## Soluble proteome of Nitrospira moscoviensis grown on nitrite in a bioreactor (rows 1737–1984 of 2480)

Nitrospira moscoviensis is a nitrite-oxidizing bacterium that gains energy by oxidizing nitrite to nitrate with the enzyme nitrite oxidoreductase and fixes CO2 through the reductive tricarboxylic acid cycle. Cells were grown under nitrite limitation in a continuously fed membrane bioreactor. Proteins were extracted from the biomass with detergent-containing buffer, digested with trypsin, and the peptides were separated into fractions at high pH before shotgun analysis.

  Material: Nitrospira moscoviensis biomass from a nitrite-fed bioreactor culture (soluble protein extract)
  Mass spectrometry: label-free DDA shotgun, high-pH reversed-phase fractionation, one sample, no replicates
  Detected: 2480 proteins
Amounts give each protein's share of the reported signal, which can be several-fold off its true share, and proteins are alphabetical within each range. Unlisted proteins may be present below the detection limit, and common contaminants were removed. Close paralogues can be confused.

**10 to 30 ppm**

| gene | description |
| --- | --- |
| apaH | Bis(5'-nucleosyl)-tetraphosphatase symmetrical |
| bkdAA | 2-oxoisovalerate dehydrogenase alpha subunit (TPP-binding module) |
| cas6 | CRISPR-associated protein Cas6-related |
| cbiD | Cobalt-precorrin-5B C(1)-methyltransferase |
| cebB | Chemiosmotic efflux system B protein B |
| coaE | Dephospho-CoA kinase |
| cobB | Cobyrinate a c-diamide synthase |
| cobO | Cob(I)yrinic acid a c-diamide adenosyltransferase |
| cobS | Adenosylcobinamide-GDP ribazoletransferase |
| degP | Serine protease Do |
| dmpA | Peptidase S58 |
| engB | Probable GTP-binding protein EngB |
| fadB | Putative enoyl-CoA hydratase |
| fadD | Long-chain fatty acid-CoA ligase |
| ftsA | Cell division protein FtsA |
| gidA | tRNA uridine 5-carboxymethylaminomethyl modification enzyme MnmG |
| hflX | GTPase HflX |
| Hmgcll | 3-hydroxymethyl-3-methylglutaryl-CoA lyase cytoplasmic |
| kdtX | Lipopolysaccharide core biosynthesis glycosyltransferase KdtX |
| lig | Probable DNA ligase |
| lipB | Octanoyltransferase |
| lpxC | UDP-3-O-acyl-N-acetylglucosamine deacetylase |
| mag | DNA-3-methyladenine glycosylase 1 |
| mltG | Endolytic murein transglycosylase |
| NITMOv2_0080 | PqiB family protein |
| NITMOv2_0130 | Putative Regulatory protein MerR family |
| NITMOv2_0145 | DUF1722 domain-containing protein |
| NITMOv2_0146 | Sirohydrochlorin cobaltochelatase |
| NITMOv2_0243 | Cytokinin riboside 5'-monophosphate phosphoribohydrolase |
| NITMOv2_0260 | AAA+ ATPase domain-containing protein |
| NITMOv2_0267 | Putative Uncharacterized ABC-type transport system, permease component YbbP |
| NITMOv2_0397 | Uncharacterized protein |
| NITMOv2_0421 | Glutamine amidotransferase |
| NITMOv2_0433 | Uncharacterized protein |
| NITMOv2_0446 | MoaD/ThiS family protein |
| NITMOv2_0465 | AttH domain-containing protein |
| NITMOv2_0472 | HEAT repeat domain-containing protein |
| NITMOv2_0478 | Uncharacterized protein |
| NITMOv2_0481 | PurE domain-containing protein |
| NITMOv2_0497 | Putative Radical SAM superfamily protein Coenzyme PQQ synthesis protein E |
| NITMOv2_0525 | Putative N-acetyltransferase |
| NITMOv2_0684 | Methyltransferase domain-containing protein |
| NITMOv2_0710 | Outer membrane lipoprotein BamD-like domain-containing protein |
| NITMOv2_0832 | Lipoprotein |
| NITMOv2_0859 | Cupin type-2 domain-containing protein |
| NITMOv2_0864 | Putative Amidase enhancer protein LytB |
| NITMOv2_0897 | SpoVT-AbrB domain-containing protein |
| NITMOv2_0910 | Putative TonB protein |
| NITMOv2_0938 | Ribbon-helix-helix protein CopG domain-containing protein |
| NITMOv2_0969 | Putative ABC transporter permease component |
| NITMOv2_1028 | CBS domain-containing protein |
| NITMOv2_1030 | J domain-containing protein |
| NITMOv2_1083 | Peptidase S9 prolyl oligopeptidase catalytic domain-containing protein |
| NITMOv2_1093 | Peroxiredoxin |
| NITMOv2_1094 | Putative 2-hydroxy-6-ketonona-2 4-dienedioate hydrolase |
| NITMOv2_1103 | Uncharacterized protein |
| NITMOv2_1120 | Lipoprotein |
| NITMOv2_1155 | Haemolysin-type calcium binding-related domain-containing protein |
| NITMOv2_1174 | ABC-type transport system permease component |
| NITMOv2_1243 | Putative Type IV pilus biogenesis protein PilN |
| NITMOv2_1251 | Putative urea ABC transporter urea binding protein UrtA |
| NITMOv2_1259 | Lipoprotein |
| NITMOv2_1379 | Exodeoxyribonuclease III Xth |
| NITMOv2_1416 | DUF5615 domain-containing protein |
| NITMOv2_1421 | Uncharacterized protein |
| NITMOv2_1476 | Putative Membrane-fusion protein of multidrug efflux transporter |
| NITMOv2_1524 | Transporter |
| NITMOv2_1528 | Putative Anion-selective porin |
| NITMOv2_1541 | Antitoxin |
| NITMOv2_1626 | Uncharacterized protein |
| NITMOv2_1669 | Transcriptional regulator Crp/Fnr family |
| NITMOv2_1692 | SGNH hydrolase-type esterase domain-containing protein |
| NITMOv2_1720 | Uncharacterized protein |
| NITMOv2_1728 | Uncharacterized protein |
| NITMOv2_1742 | Putative Rieske-type ferredoxin |
| NITMOv2_1841 | Putative Adenosylcobinamide amidohydrolase |
| NITMOv2_1858 | Putative Permease YjgP/YjgQ family |
| NITMOv2_1865 | histidine kinase |
| NITMOv2_1885 | Plasmid stabilization system protein |
| NITMOv2_1924 | Uncharacterized protein |
| NITMOv2_1933 | Ribbon-helix-helix protein CopG domain-containing protein |
| NITMOv2_2011 | Phosphohydrolase |
| NITMOv2_2029 | HTH cro/C1-type domain-containing protein |
| NITMOv2_2043 | Protein NO VEIN C-terminal domain-containing protein |
| NITMOv2_2101 | Phosphohistidine phosphatase SixA |
| NITMOv2_2104 | General secretion pathway protein C |
| NITMOv2_2171 | Putative Hybrid histidine kinase |
| NITMOv2_2232 | Putative Sensor histidine kinase |
| NITMOv2_2262 | Metallopeptidase family protein |
| NITMOv2_2316 | PilZ domain-containing protein |
| NITMOv2_2417 | Protochlamydia outer membrane protein domain-containing protein |
| NITMOv2_2440 | Glycine-zipper-containing OmpA-like membrane domain-containing protein |
| NITMOv2_2443 | Uncharacterized protein |
| NITMOv2_2454 | Lasso RiPP family leader peptide-containing protein |
| NITMOv2_2457 | Putative RNA polymerase sigma factor sigma-24-like protein |
| NITMOv2_2482 | Endoribonuclease L-PSP/chorismate mutase-like domain-containing protein |
| NITMOv2_2503 | Putative Histidine kinase |
| NITMOv2_2534 | Oxidoreductase Glucose/ribitol dehydrogenase family |
| NITMOv2_2538 | Response regulator LuxR family |
| NITMOv2_2680 | Putative sensor signal transduction histidine kinase |
| NITMOv2_2688 | histidine kinase |
| NITMOv2_2700 | Uncharacterized protein |
| NITMOv2_2702 | Putative Histidine kinase family |
| NITMOv2_2759 | Oxygen sensor histidine kinase NreB |
| NITMOv2_2772 | PIN domain-containing protein |
| NITMOv2_2910 | YtkA-like domain-containing protein |
| NITMOv2_2936 | IrrE N-terminal-like domain-containing protein |
| NITMOv2_2949 | HTH cro/C1-type domain-containing protein |
| NITMOv2_2998 | Uncharacterized protein |
| NITMOv2_3056 | Uncharacterized protein |
| NITMOv2_3106 | HTH cro/C1-type domain-containing protein |
| NITMOv2_3167 | HTH cro/C1-type domain-containing protein |
| NITMOv2_3195 | Putative HTH-type transcriptional regulator rrf2-like |
| NITMOv2_3261 | Nitrogen regulation protein B |
| NITMOv2_3295 | Uncharacterized protein |
| NITMOv2_3342 | Uncharacterized protein |
| NITMOv2_3382 | BioF2-like acetyltransferase domain-containing protein |
| NITMOv2_3402 | Glycosyltransferase |
| NITMOv2_3466 | Polysaccharide lyase-like protein |
| NITMOv2_3481 | Ribosomal protein S23 |
| NITMOv2_3490 | Putative UDP-alpha-N-acetylglucosamine 3-alpha-N-acetyl-L-fucosaminyltransferase |
| NITMOv2_3494 | Glycosyltransferase 2-like domain-containing protein |
| NITMOv2_3516 | Uncharacterized protein |
| NITMOv2_3522 | Glycosyltransferase 2-like domain-containing protein |
| NITMOv2_3668 | Putative Response Regulator |
| NITMOv2_3731 | DUF4365 domain-containing protein |
| NITMOv2_3746 | Carboxypeptidase regulatory-like domain-containing protein |
| NITMOv2_3852 | Uncharacterized protein |
| NITMOv2_3896 | Cytochrome c domain-containing protein |
| NITMOv2_3934 | Putative Phosphoribosyltransferase |
| NITMOv2_3948 | Gas vesicle protein |
| NITMOv2_3959 | Putative Quinol-cytochrome c reductase cytochrome c subunit |
| NITMOv2_3961 | Putative Quinol-cytochrome c reductase iron-sulfur subunit (Rieske iron-sulfur protein) |
| NITMOv2_3972 | Response regulator LuxR family |
| NITMOv2_3974 | Uncharacterized protein |
| NITMOv2_3975 | RRM domain-containing protein |
| NITMOv2_3977 | RND-type efflux transporter membrane-fusion protein |
| NITMOv2_3997 | Antitoxin |
| NITMOv2_4018 | Putative Histidine kinase |
| NITMOv2_4068 | VWFA domain-containing protein |
| NITMOv2_4098 | LCCL domain-containing protein |
| NITMOv2_4127 | Uncharacterized protein |
| NITMOv2_4158 | Arsenosugar biosynthesis radical SAM protein ArsS-like C-terminal domain-containing protein |
| NITMOv2_4178 | Asparagine synthetase domain-containing protein |
| NITMOv2_4240 | Transcriptional regulator |
| NITMOv2_4278 | Putative Tn7-like transposition protein C |
| NITMOv2_4337 | SnoaL-like domain-containing protein |
| NITMOv2_4364 | HigA2-like helix-turn-helix domain-containing protein |
| NITMOv2_4417 | YkgJ family cysteine cluster protein |
| NITMOv2_4473 | Lipopolysaccharide assembly protein A domain-containing protein |
| NITMOv2_4520 | Putative Glutathione-regulated potassium-efflux system |
| NITMOv2_4550 | Serine aminopeptidase S33 domain-containing protein |
| NITMOv2_4584 | Putative HAD-like hydrolase purine nucleotidase |
| NITMOv2_4609 | Putative Ribonuclease inhibitor Barstar (Modular protein) |
| NITMOv2_4619 | NfeD-like C-terminal domain-containing protein |
| NITMOv2_4639 | TPM domain-containing protein |
| NITMOv2_4718 | DUF155 domain-containing protein |
| NITMOv2_4851 | UPF0061 protein NITMOv2_4851 |
| NITMOv2_4859 | PIN domain-containing protein |
| NITMOv2_4860 | Antitoxin FitA-like ribbon-helix-helix domain-containing protein |
| perR | Peroxide operon regulator |
| phoP | Alkaline phosphatase synthesis transcriptional regulatory protein PhoP |
| phrA | Deoxyribodipyrimidine photo-lyase |
| pilM | Type IV pilus biogenesis protein PilM |
| pstB | Phosphate import ATP-binding protein PstB |
| pth | Peptidyl-tRNA hydrolase |
| queE | 7-carboxy-7-deazaguanine synthase |
| recX | Regulatory protein RecX |
| rimM | Ribosome maturation factor RimM |
| rluB | Pseudouridine synthase |
| rnc | Ribonuclease 3 |
| ruvA | Holliday junction ATP-dependent DNA helicase RuvA |
| scpA | Segregation and condensation protein A |
| soj | Sporulation initiation inhibitor protein soj |
| Stoml | Stomatin-like protein 2 |
| tdh | Threonine 3-dehydrogenase NAD(P)-binding |
| trmE | tRNA modification GTPase MnmE |
| trpH | Phosphoesterase |
| truD | tRNA pseudouridine synthase D |
| trxC | Thioredoxin |
| vapB | Antitoxin VapB32 |
| ybgC | Acyl-CoA thioester hydrolase YbgC |
| ybgL | Putative lactam utilization protein UPF0271 family |
| yiaD | Inner membrane lipoprotein YiaD |
| yqgF | Putative pre-16S rRNA nuclease |
| yrdA | Protein YrdA |
| zitB | Zinc transporter ZitB |

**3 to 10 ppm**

| symbol | protein |
| --- | --- |
| acpP | Acyl carrier protein |
| dtd | D-aminoacyl-tRNA deacylase |
| miaB | tRNA-2-methylthio-N(6)-dimethylallyladenosine synthase |
| nadB | L-aspartate oxidase |
| NITMOv2_0051 | Putative Enoyl-CoA hydratase |
| NITMOv2_0131 | Uncharacterized protein |
| NITMOv2_0140 | TMEM205-like domain-containing protein |
| NITMOv2_0168 | Uncharacterized protein |
| NITMOv2_0483 | Putative nickel insertion protein |
| NITMOv2_0507 | Transcriptional regulator LuxR family |
| NITMOv2_0555 | Uncharacterized protein |
| NITMOv2_0557 | Putative Disulfide oxidoreductase dsbA |
| NITMOv2_0567 | Putative 3-methyladenine DNA glycosylase |
| NITMOv2_0600 | Lipoprotein |
| NITMOv2_0830 | Uncharacterized protein |
| NITMOv2_1059 | Putative RNA polymerase sigma factor |
| NITMOv2_1350 | Putative Serine protease |
| NITMOv2_1373 | Photosynthesis system II assembly factor Ycf48/Hcf136-like domain-containing protein |
| NITMOv2_1472 | Photosynthesis system II assembly factor Ycf48/Hcf136-like domain-containing protein |
| NITMOv2_1575 | Ribbon-helix-helix protein CopG domain-containing protein |
| NITMOv2_1702 | Methyltransferase domain-containing protein |
| NITMOv2_2048 | Putative dsRNA-binding protein predicted ribosome maturation factor |
| NITMOv2_2109 | General secretion pathway GspH domain-containing protein |
| NITMOv2_2277 | Cytochrome c |
| NITMOv2_2450 | Methyltransferase type 11 domain-containing protein |
| NITMOv2_2460 | Putative 4'-phosphopantetheinyl transferase HetI |
| NITMOv2_2552 | Oxygen sensor histidine kinase NreB |
| NITMOv2_2944 | Uncharacterized protein |
| NITMOv2_3017 | Fe-S oxidoreductase |
| NITMOv2_3044 | Putative transcriptional regulator XRE family |
| NITMOv2_3046 | Uncharacterized protein |
| NITMOv2_3385 | Diaminopimelate decarboxylase |
| NITMOv2_3388 | N-acetyltransferase domain-containing protein |
| NITMOv2_3389 | NodB homology domain-containing protein |
| NITMOv2_3463 | NYN domain-containing protein |
| NITMOv2_3491 | Putative Glycosyl transferase group 1 |
| NITMOv2_3530 | Uncharacterized protein |
| NITMOv2_3602 | Uncharacterized protein |
| NITMOv2_3650 | Cytochrome ubiquinol oxidase subunit I |
| NITMOv2_3734 | DUF433 domain-containing protein |
| NITMOv2_3976 | RND-type efflux transporter transmembrane pump |
| NITMOv2_3987 | Plastocyanin-like domain-containing protein |
| NITMOv2_4047 | Thiamine pyrophosphate enzyme central domain family |
| NITMOv2_4092 | Putative Histidine kinase |
| NITMOv2_4096 | Cell shape determination protein CcmA |
| NITMOv2_4286 | CBS domain-containing protein |
| NITMOv2_4353 | Putative periplasmic or secreted lipoprotein |
| NITMOv2_4416 | Uncharacterized protein |
| NITMOv2_4522 | Exported protein |
| NITMOv2_4638 | TPM domain-containing protein |
| NITMOv2_4765 | Uncharacterized protein |
| NITMOv2_4809 | DUF1653 domain-containing protein |
| NITMOv2_4824 | PilZ domain-containing protein |
| nusB | Transcription antitermination protein NusB |
| PTS | 6-pyruvoyl tetrahydrobiopterin synthase |
| pykA | Pyruvate kinase |
| rlmI | Ribosomal RNA large subunit methyltransferase I |
| rsmB | Ribosomal RNA small subunit methyltransferase B |
| smf | Uncharacterized protein |
| thiI | Probable tRNA sulfurtransferase |
| xseA | Exodeoxyribonuclease 7 large subunit |